## PRG4, Proteoglycan 4, Homo sapiens

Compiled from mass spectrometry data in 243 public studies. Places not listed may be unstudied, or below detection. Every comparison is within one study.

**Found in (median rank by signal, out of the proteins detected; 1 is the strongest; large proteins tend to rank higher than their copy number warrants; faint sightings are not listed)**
• intervertebral disc — #12 of 750 (2 studies, 9 to 16)
• cartilage chondrocytes — #52 of 3100 (1 study)
• nucleus pulposus — #22 of 450 (2 studies, 6 to 37)
• synovial membrane — #110 of 7000 (1 study)
• NP/inner annulus fibrosus — #44 of 990 (1 study)
• inner annulus fibrosus — #45 of 970 (1 study)
• articular chondrocytes — #150 of 7200 (1 study)
• outer annulus fibrosus — #87 of 1500 (1 study)
• articular cartilage — #63 of 630 (3 studies, 36 to 350)
• intervertebral disc (Homo sapiens with Mycobacterium tuberculosis) — #100 of 1400 (1 study)
• sonicate fluid — #120 of 1900 (2 studies, 23 to 220)
• aortic valve — #190 of 3800 (1 study)
• articular cartilage superficial zone — #37 of 120 (1 study)
• synovial fluid — #63 of 310 (3 studies, 58 to 71)
• articular cartilage middle zone — #42 of 110 (1 study)
• palmar fascia — #55 of 160 (1 study)
• cartilage — #120 of 620 (1 study)
• IVF culture medium — #61 of 88 (1 study)
• surgical drain fluid — #270 of 1700 (1 study)
• articular cartilage deep zone — #65 of 99 (1 study)
• drain fluid — #310 of 1500 (1 study)
• mitral valve — #390 of 1900 (2 studies, 260 to 520)
• bile — #410 of 2000 (2 studies)
• blood plasma — #190 of 380 (44 studies, middle half 160 to 240)
• blood serum — #200 of 400 (22 studies, middle half 150 to 230)
• lymph node perfusate — #400 of 1500 (1 study)
• exhaled breath condensate — #190 of 270 (1 study)
• cerebrospinal fluid — #370 of 960 (16 studies, middle half 330 to 540)
• synovial fibroblasts — #640 of 2200 (1 study)
• liver spheroids — #860 of 3700 (2 studies, 710 to 1000)
• aqueous humor — #420 of 780 (5 studies, 180 to 520)
• pleura — #1100 of 5500 (1 study)
• lens capsule — #400 of 680 (2 studies, 280 to 530)
• wound fluid — #430 of 750 (1 study)
• muscle-tendon tissue — #860 of 3000 (1 study)
• pancreatic β-like cell spheroids — #790 of 2400 (1 study)
• urine — #660 of 1500 (7 studies, 290 to 1500)
• carotid atherosclerotic plaque — #1200 of 4400 (1 study)
• bronchoalveolar lavage fluid — #910 of 2000 (1 study)
• carotid artery — #1000 of 2200 (1 study)
• right atrial appendage — #1500 of 3900 (1 study)
• thoracic aorta — #2100 of 6800 (1 study)
• hepatocyte spheroids — #1500 of 3200 (3 studies, 1000 to 2000)
• metastatic pancreatic ductal adenocarcinoma tumor — #2200 of 7000 (1 study)
• mural thrombus — #1100 of 1700 (1 study)
• intermediate monocytes — #2100 of 4100 (1 study)
• vertebra bone marrow — #2400 of 5400 (1 study)
• breast — #2800 of 7300 (1 study)
• lung — #2900 of 7300 (4 studies, 2000 to 5000)
• femoral artery — #2100 of 3600 (1 study)
• meninges — #2000 of 3100 (1 study)
• anterior lens capsule — #2700 of 5500 (1 study)
• myocardium — #2900 of 6000 (1 study)
• vertebra — #2800 of 5700 (1 study)
• liver — #2800 of 5100 (5 studies, 1500 to 3500)
• skeletal muscle — #2800 of 5100 (1 study)
• peripheral blood mononuclear cells — #3300 of 5900 (1 study)
• interventricular septum — #3200 of 5400 (1 study)
• hepatocytes — #3100 of 5200 (2 studies, 2700 to 3600)
• stem cell-derived cardiomyocyte aggregates — #2700 of 4000 (1 study)
• CD4+CCR6+ T cells — #3200 of 5000 (1 study)
• pancreatic tumor — #4200 of 8200 (2 studies, 3500 to 5000)
• pancreatic neuroendocrine neoplasm — #3900 of 7000 (1 study)
• liver metastasis — #4000 of 7000 (1 study)
• pancreatic islets — #4000 of 6900 (1 study)
• SEM cells — #5100 of 8100 (1 study)
• melanoma — #5000 of 7300 (1 study)
• foreskin fibroblasts — #5900 of 8800 (1 study)
• NCI-H660 cells — #6400 of 9500 (1 study)
• colorectal tumor — #6900 of 10000 (1 study)

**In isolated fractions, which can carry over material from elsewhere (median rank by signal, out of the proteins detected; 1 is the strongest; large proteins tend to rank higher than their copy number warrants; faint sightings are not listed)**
• pericardial fluid, depleted of abundant proteins — #18 of 380 (1 study)
• blood plasma, perchloric acid-soluble fraction — #28 of 660 (1 study)
• aortic valve, core matrisome extract — #56 of 740 (1 study)
• synovial fluid, depleted of abundant proteins — #48 of 350 (1 study)
• blood plasma, extracellular vesicles (Mus musculus with Homo sapiens with Plasmodium vivax) — #43 of 250 (1 study)
• medulloblastoma cell lines, extracellular vesicles — #37 of 180 (1 study)
• blood plasma, extracellular vesicles (Homo sapiens with Mycobacterium tuberculosis) — #33 of 140 (1 study)
• palmar fascia, decellularized extracellular matrix — #61 of 430 (1 study)
• cerebrospinal fluid, extracellular vesicles — #110 of 1300 (1 study)
• ascites, extracellular vesicles — #120 of 1600 (2 studies, 28 to 220)
• lung, extracellular matrix — #58 of 320 (1 study)
• blood plasma, bead-enriched proteins — #53 of 240 (1 study)
• osteochondral explant culture medium, culture medium — #80 of 450 (1 study)
• articular cartilage explants, culture medium — #82 of 460 (1 study)
• blood plasma, extracellular vesicles — #120 of 780 (6 studies, 24 to 270)
• blood plasma, depleted of abundant proteins — #120 of 710 (22 studies, middle half 76 to 160)
• PANC-1 cells, extracellular vesicles — #230 of 2500 (1 study)
• pancreatic stellate cells, culture medium — #160 of 1100 (1 study)
• blood serum, depleted of abundant proteins — #110 of 570 (11 studies, middle half 74 to 120)
• ascites, depleted of abundant proteins — #110 of 420 (1 study)
• cerebrospinal fluid, bead-enriched fraction — #200 of 880 (1 study)
• engineered vascular tissue, ECM-enriched extract (guanidine) — #1900 of 7800 (1 study)

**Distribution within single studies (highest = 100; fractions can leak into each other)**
• haematopoietic and lymphoid cancer cell lines 100, pleura cancer cell lines 28, bone cancer cell lines 26, thyroid cancer cells 23, down to urinary tract cancer cells 15

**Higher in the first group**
• Top14 abundant-protein-depleted blood plasma from adult humans; COVID-19 pneumonia vs healthy donors: 2.4× (n=10)
• blood plasma of children, depleted of 12 abundant proteins; bacterial infection vs viral infection: 1.6× (n=38)
• extracellular vesicles isolated from human blood plasma; severe vs mild COVID-19: 3.8× (n=8)
• serum from mothers in a mother-infant cohort; delivery vs third trimester of pregnancy: 1.6× (n=22)
• serum from infants in a mother-infant cohort; 12 months of age vs 3 months of age: 1.9× (n=22)
• adipocytes differentiated in culture from stromal vascular fraction cells of human subcutaneous adipose tissue; rosiglitazone vs solvent control: 2.3× (n=7)
• embryoid bodies differentiated from human HS980 embryonic stem cells vs human HS980 embryonic stem cells; embryoid body differentiation vs undifferentiated stem cells: 1.6× (n=3)
• 3D spheroids of primary human hepatocytes; two weeks vs one week in culture, untreated: 3.2× (n=3)
• human HepG2 cells; PRMT6 knockout vs none, both in JMJD5 knockout cells: 1.7× (n=3)
• proliferative early-passage human IMR90 lung fibroblasts; hydrogen peroxide (2 h, lysed 24 h later) vs untreated: 1.8× (n=3)
• human induced pluripotent stem cells differentiated into keratinocytes in culture; day 17 of differentiation vs day 0: quantified only in Day 17 (n=5)
• liver tissue from patients with hepatocellular carcinoma; hepatocellular carcinoma tumor vs adjacent non-tumor tissue: 2.4× (n=124)
• conditioned medium of human LX-2 hepatic stellate cell line; TGF-β1 vs untreated: 2.6× (n=4)
• extracellular vesicles secreted by human MOLM-14 acute myeloid leukemia cells; 100 nM crenolanib vs DMSO control: 1.3× (n=3)
• human SEM B-cell acute lymphoblastic leukemia cells carrying an auxin-inducible degron on CTCF; CTCF degradation by IAA (48 h) vs untreated: 1.3× (n=3)
• in vitro differentiated human SGBS adipocytes; rosiglitazone vs DMSO (8 days): 3.5× (n=3)
• in vitro differentiated human SGBS adipocytes; 10 µM TBBPA vs DMSO (8 days): 1.7× (n=4)
• PMA-differentiated human THP-1 macrophages; MVA infection (4 h) vs mock-infected (4 h): 1.7× (n=2)
• PMA-differentiated human THP-1 macrophages; MVA infection (12 h) vs mock-infected (12 h): 2.9× (n=2)
• PMA-differentiated human THP-1 macrophages; MVA infection with cytosine arabinoside (12 h) vs mock-infected (12 h): 3.1× (n=2)
• urine of adult people; CKD stage 5 vs healthy controls: 15× (n=6)
• urine of adult people; CKD stage 5 vs CKD stage 1: 32× (n=9)
• urine of people in living kidney transplantation; recipients 4 weeks after transplantation vs donors before transplantation: 2.6× (n=23)
• tissue-engineered human veins; reconditioning with whole blood vs decellularized: 3.7× (n=15)

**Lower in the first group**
• adrenal gland tissue from children; adrenocortical tumour vs normal adrenal tissue: 2.2× (n=32)
• plasma-derived extracellular vesicles from patients with visceral leishmaniasis; 3 months after liposomal amphotericin B treatment vs active disease before treatment: 2.3× (n=3, technical repeats)
• extracellular vesicles isolated from human serum; 6 months after bariatric surgery vs before surgery: 2.2× (n=30)
• serum from human adults depleted of abundant proteins; 4 months after COVID-19 vs acute phase: 1.8× (n=16)
• surgically resected breast tissue from patients with triple-negative breast cancer; triple-negative breast tumor vs matched adjacent non-tumor tissue: 3.2× (n=9)
• formalin-fixed paraffin-embedded endomyocardial biopsies from human heart; ATTR amyloidosis vs AL amyloidosis: 2.1× (n=28)
• 3D spheroids of primary human hepatocytes; serum-free substitute vs fetal bovine serum at seeding, 1 week culture: 2× (n=4)
• 3D spheroids of primary human hepatocytes; serum-free substitute vs fetal bovine serum at seeding, 2 weeks culture: 1.6× (n=4)
• proliferative early-passage human IMR90 lung fibroblasts; Inflachromene (5 days) vs untreated: 2.1× (n=3)
• human induced pluripotent stem cells 201B7 vs human dermal fibroblasts HDF1388 in culture; iPSC 201B7 vs parental dermal fibroblasts: quantified only in Fibroblasts (n=3)
• lung tissue of non-small cell lung cancer patients; lung tumor vs normal tumor-adjacent tissue: 1.9× (n=25)
• serum-free culture medium of human MDA-MB-231 breast cancer cells; palbociclib (7 days) vs DMSO: 1.9× (n=3)
• human NCI-H929 multiple myeloma cells; KANSL2 overexpression vs empty-vector control: 1.3× (n=4)
• human palmar fascia tissue explants; Dupuytren's cord vs normal palmar fascia: quantified only in Normal fascia (n=4)
• human palmar fascia tissue explants; Dupuytren's nodule vs normal palmar fascia: quantified only in Normal fascia (n=4)
• primary human hepatocytes in culture; diclofenac (6 h) vs untreated: 1.9× (n=3)
• primary human hepatocytes in culture; interleukin-6 plus diclofenac vs interleukin-6 alone (6 h): 2.2× (n=3)
• sonicate fluid from arthroplasty components removed at revision surgery from people; periprosthetic joint infection vs non-infectious arthroplasty failure: 16× (n=24)

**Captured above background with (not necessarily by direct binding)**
• human cerebrospinal fluid peptides in the flow-through of mixed-mode anion exchange glycopeptide enrichment; nanoparticle set A enrichment vs no nanoparticles: 6.1× (n=2)
• StcE E447D mucin pull-downs from human SK-BR-3 breast cancer cell lysate vs human SK-BR-3 breast cancer cell lysate; StcE E447D pull-down vs unenriched lysate: 360× (n=3)

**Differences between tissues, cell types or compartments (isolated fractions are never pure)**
• Homo sapiens ascites; EV-rich SEC fraction vs bulk protein SEC fraction: 3.7× higher (n=12)
• Homo sapiens blood plasma; extracellular vesicles vs neat plasma: 2.9× higher (n=2, technical repeats)
• Homo sapiens cerebrospinal fluid; extracellular vesicles vs input CSF: 12× higher (n=2, technical repeats)
• Homo sapiens extracellular vesicles; cerebrospinal fluid vs blood plasma, medulloblastoma patients: 5.9× lower (n=3)
• Homo sapiens; liver sinusoidal endothelial cells vs hepatocytes: quantified only in Hepatocytes (n=3)
• Homo sapiens; subacromial bursa vs supraspinatus tendon: 2× lower (n=7)
• Homo sapiens; synovial fluid vs blood plasma: 8.7× higher (n=9)